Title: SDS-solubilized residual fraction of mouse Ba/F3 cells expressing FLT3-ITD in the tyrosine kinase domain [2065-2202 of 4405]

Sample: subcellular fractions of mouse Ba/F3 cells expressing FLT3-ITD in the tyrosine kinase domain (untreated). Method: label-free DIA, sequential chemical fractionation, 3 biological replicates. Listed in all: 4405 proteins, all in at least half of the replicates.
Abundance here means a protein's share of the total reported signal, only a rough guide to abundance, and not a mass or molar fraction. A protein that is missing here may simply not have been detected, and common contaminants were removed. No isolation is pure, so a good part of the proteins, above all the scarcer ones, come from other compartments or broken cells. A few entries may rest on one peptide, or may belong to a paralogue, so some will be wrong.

2065. Pigt, GPI-anchor transamidase component PIGT [51 ppm]
2066. Rnh1, Ribonuclease inhibitor [51 ppm]
2067. Tal1, T-cell acute lymphocytic leukemia protein 1 homolog [51 ppm]
2068. Asah1, Acid ceramidase [51 ppm]
2069. Brms1, Breast cancer metastasis-suppressor 1 homolog [51 ppm, found in 2 of 3]
2070. Bckdhb, 2-oxoisovalerate dehydrogenase subunit beta, mitochondrial [51 ppm]
2071. Pole3, DNA polymerase epsilon subunit 3 [51 ppm]
2072. Psmd8, 26S proteasome non-ATPase regulatory subunit 8 [51 ppm]
2073. Tmem165, Putative divalent cation/proton antiporter TMEM165 [51 ppm]
2074. Arrb2, Beta-arrestin-2 [51 ppm, found in 2 of 3]
2075. Tjp2, Tight junction protein 2 [51 ppm]
2076. Usp5, Ubiquitin carboxyl-terminal hydrolase 5 [51 ppm]
2077. Pfas, Phosphoribosylformylglycinamidine synthase [51 ppm]
2078. Mrpl18, Large ribosomal subunit protein uL18m [51 ppm]
2079. Vps52, Vacuolar protein sorting-associated protein 52 homolog [51 ppm, found in 2 of 3]
2080. Cdkal1, Threonylcarbamoyladenosine tRNA methylthiotransferase [51 ppm]
2081. Fnbp4, Formin-binding protein 4 [50 ppm, found in 2 of 3]
2082. Pdlim5, PDZ and LIM domain protein 5 [50 ppm]
2083. Mrps28, Small ribosomal subunit protein bS1m [50 ppm]
2084. Ubqln2, Ubiquilin-2 [50 ppm]
2085. Gk, Glycerol kinase [50 ppm]
2086. Hars [50 ppm]
2087. Rnaseh2a, Ribonuclease H2 subunit A [50 ppm, found in 2 of 3]
2088. Ctsz, Cathepsin Z [50 ppm]
2089. Mrpl4, Large ribosomal subunit protein uL4m [50 ppm]
2090. Mgat1, Alpha-1,3-mannosyl-glycoprotein 2-beta-N-acetylglucosaminyltransferase [50 ppm]
2091. Gfm1, Elongation factor G, mitochondrial [50 ppm]
2092. Rpp25l, Ribonuclease P protein subunit p25-like protein [50 ppm, found in 2 of 3]
2093. Mboat7, Membrane-bound acylglycerophosphatidylinositol O-acyltransferase MBOAT7 [50 ppm]
2094. Nucb1, Nucleobindin-1 [50 ppm]
2095. Acot9, Acyl-coenzyme A thioesterase 9, mitochondrial [50 ppm, found in 2 of 3]
2096. Mis18bp1, Mis18-binding protein 1 [49 ppm, found in 2 of 3]
2097. Degs1, Sphingolipid delta(4)-desaturase DES1 [49 ppm]
2098. Ints6, Integrator complex subunit 6 [49 ppm]
2099. Dhx38 [49 ppm, found in 2 of 3]
2100. Sfswap, Splicing factor, suppressor of white-apricot homolog [49 ppm]
2101. Txndc5, Thioredoxin domain-containing protein 5 [49 ppm]
2102. Kif23, Kinesin-like protein KIF23 [49 ppm]
2103. Tmem97, Sigma intracellular receptor 2 [49 ppm, found in 2 of 3]
2104. Brpf1, Peregrin [49 ppm]
2105. Ing3, Inhibitor of growth protein 3 [49 ppm, found in 2 of 3]
2106. Patz1, POZ (BTB) and AT hook-containing zinc finger 1 [49 ppm]
2107. Gm49416, Predicted gene, 49416 [49 ppm]
2108. Os9, Protein OS-9 [49 ppm]
2109. Copg2, Coatomer subunit gamma-2 [49 ppm]
2110. Nol9, Polynucleotide 5'-hydroxyl-kinase NOL9 [49 ppm]
2111. Ppp2ca, Serine/threonine-protein phosphatase 2A catalytic subunit alpha isoform [49 ppm, found in 2 of 3]
2112. Fyb1, FYN-binding protein 1 [49 ppm, found in 2 of 3]
2113. Hnrnpa3, Heterogeneous nuclear ribonucleoprotein A3 [49 ppm, found in 2 of 3]
2114. Arl6ip6, ADP-ribosylation factor-like protein 6-interacting protein 6 [49 ppm]
2115. Mbd1, Methyl-CpG-binding domain protein 1 [49 ppm]
2116. Rbm27, RNA-binding protein 27 [49 ppm, found in 2 of 3]
2117. Sigmar1, Sigma non-opioid intracellular receptor 1 [49 ppm]
2118. Nfatc2, Nuclear factor of activated T-cells, cytoplasmic 2 [49 ppm]
2119. Zfp384 [49 ppm, found in 2 of 3]
2120. Hist2h2be [49 ppm, found in 2 of 3]
2121. Dis3, Exosome complex exonuclease RRP44 [48 ppm, found in 2 of 3]
2122. Nudcd3, NudC domain-containing protein 3 [48 ppm]
2123. Prmt5, Protein arginine N-methyltransferase 5 [48 ppm]
2124. Echdc1, Ethylmalonyl-CoA decarboxylase [48 ppm]
2125. Taf8, Transcription initiation factor TFIID subunit 8 [48 ppm]
2126. Tars2, Threonine--tRNA ligase, mitochondrial [48 ppm]
2127. Usp3, Ubiquitin carboxyl-terminal hydrolase 3 [48 ppm]
2128. Hgh1, Protein HGH1 homolog [48 ppm]
2129. Alas1, 5-aminolevulinate synthase, non-specific, mitochondrial [48 ppm, found in 2 of 3]
2130. Alg8, Dolichyl pyrophosphate Glc1Man9GlcNAc2 alpha-1,3-glucosyltransferase [48 ppm, found in 2 of 3]
2131. Acap1, Arf-GAP with coiled-coil, ANK repeat and PH domain-containing protein 1 [48 ppm]
2132. Pcm1, Pericentriolar material 1 protein [48 ppm, found in 2 of 3]
2133. Dhx8, ATP-dependent RNA helicase DHX8 [48 ppm]
2134. Sap130, Histone deacetylase complex subunit SAP130 [48 ppm, found in 2 of 3]
2135. Mga, MAX gene-associated protein [48 ppm, found in 2 of 3]
2136. Sco2, Protein SCO2 homolog, mitochondrial [48 ppm]
2137. Polr2i, DNA-directed RNA polymerase II subunit RPB9 [48 ppm, found in 2 of 3]
2138. Me1, NADP-dependent malic enzyme [48 ppm, found in 2 of 3]
2139. Pus1, Pseudouridylate synthase 1 homolog [48 ppm]
2140. Snap47, Synaptosomal-associated protein 47 [48 ppm]
2141. 4931428L18Rik [48 ppm, found in 2 of 3]
2142. Clns1a, Methylosome subunit pICln [48 ppm]
2143. Vps4b, Vacuolar protein sorting-associated protein 4B [47 ppm]
2144. Mrps9, Small ribosomal subunit protein uS9m [47 ppm, found in 2 of 3]
2145. Ccdc58 [47 ppm, found in 2 of 3]
2146. Snx2, Sorting nexin-2 [47 ppm]
2147. Prodh, Proline dehydrogenase 1, mitochondrial [47 ppm]
2148. Diaph3, Protein diaphanous homolog 3 [47 ppm]
2149. Asna1 [47 ppm]
2150. Aup1, Lipid droplet-regulating VLDL assembly factor AUP1 [47 ppm]
2151. Scyl1, N-terminal kinase-like protein [47 ppm]
2152. Ss18, Protein SSXT [47 ppm]
2153. Psmb3, Proteasome subunit beta type-3 [47 ppm]
2154. Mrps27, Small ribosomal subunit protein mS27 [47 ppm, found in 2 of 3]
2155. Aebp2, Zinc finger protein AEBP2 [47 ppm, found in 2 of 3]
2156. Ttk, Dual specificity protein kinase TTK [47 ppm]
2157. Mrpl22, Large ribosomal subunit protein uL22m [47 ppm]
2158. Acyp1, Acylphosphatase-1 [47 ppm]
2159. Vti1b, Vesicle transport through interaction with t-SNAREs homolog 1B [47 ppm]
2160. Coil, Coilin [47 ppm, found in 2 of 3]
2161. Edem2, ER degradation-enhancing alpha-mannosidase-like protein 2 [47 ppm, found in 2 of 3]
2162. Rwdd2b, RWD domain-containing protein 2B [47 ppm, found in 2 of 3]
2163. Ptpn1, Tyrosine-protein phosphatase non-receptor type 1 [47 ppm]
2164. Spen, Msx2-interacting protein [47 ppm]
2165. Rnf20, E3 ubiquitin-protein ligase BRE1A [47 ppm]
2166. Supt16 [47 ppm, found in 2 of 3]
2167. Ube2d3, Ubiquitin-conjugating enzyme E2 D3 [47 ppm, found in 2 of 3]
2168. Impa1, Inositol monophosphatase 1 [46 ppm]
2169. Zmym4, Zinc finger MYM-type protein 4 [46 ppm]
2170. Cd2ap, CD2-associated protein [46 ppm]
2171. Ncaph2, Condensin-2 complex subunit H2 [46 ppm, found in 2 of 3]
2172. Vamp4, Vesicle-associated membrane protein 4 [46 ppm]
2173. Ube2j2, Ubiquitin-conjugating enzyme E2 J2 [46 ppm, found in 2 of 3]
2174. Gmip, GEM-interacting protein [46 ppm]
2175. Mrpl9, Large ribosomal subunit protein bL9m [46 ppm]
2176. Riox2, Ribosomal oxygenase 2 [46 ppm, found in 2 of 3]
2177. Tk1, Thymidine kinase, cytosolic [46 ppm]
2178. Ppwd1, Peptidylprolyl isomerase domain and WD repeat-containing protein 1 [46 ppm, found in 2 of 3]
2179. Nol12, Nucleolar protein 12 [46 ppm]
2180. Atf1, Cyclic AMP-dependent transcription factor ATF-1 [46 ppm, found in 2 of 3]
2181. Anxa3, Annexin A3 [46 ppm]
2182. Sucla2, Succinate--CoA ligase [ADP-forming] subunit beta, mitochondrial [46 ppm]
2183. Kif2c, Kinesin-like protein KIF2C [46 ppm, found in 2 of 3]
2184. Dync1i2, Cytoplasmic dynein 1 intermediate chain 2 [46 ppm]
2185. Gusb, Beta-glucuronidase [46 ppm]
2186. Taf15 [46 ppm, found in 2 of 3]
2187. Ell, RNA polymerase II elongation factor ELL [45 ppm, found in 2 of 3]
2188. Mrpl11, Large ribosomal subunit protein uL11m [45 ppm]
2189. Rars2, Probable arginine--tRNA ligase, mitochondrial [45 ppm]
2190. Aldh9a1, 4-trimethylaminobutyraldehyde dehydrogenase [45 ppm]
2191. Anxa11, Annexin A11 [45 ppm]
2192. Glod4, Glyoxalase domain-containing protein 4 [45 ppm]
2193. Sp2, Transcription factor Sp2 [45 ppm, found in 2 of 3]
2194. Nsmce3, Non-structural maintenance of chromosomes element 3 homolog [45 ppm]
2195. Lap3, Cytosol aminopeptidase [45 ppm]
2196. Mrpl58, Large ribosomal subunit protein mL62 [45 ppm]
2197. Gls, Glutaminase kidney isoform, mitochondrial [45 ppm]
2198. Ubn2, Ubinuclein-2 [45 ppm]
2199. Arl3, ADP-ribosylation factor-like protein 3 [45 ppm]
2200. Prdm10, PR domain zinc finger protein 10 [45 ppm, found in 2 of 3]
2201. Znf207, BUB3-interacting and GLEBS motif-containing protein ZNF207 [45 ppm, found in 2 of 3]
2202. Sugp1, SURP and G-patch domain-containing protein 1 [45 ppm, found in 2 of 3]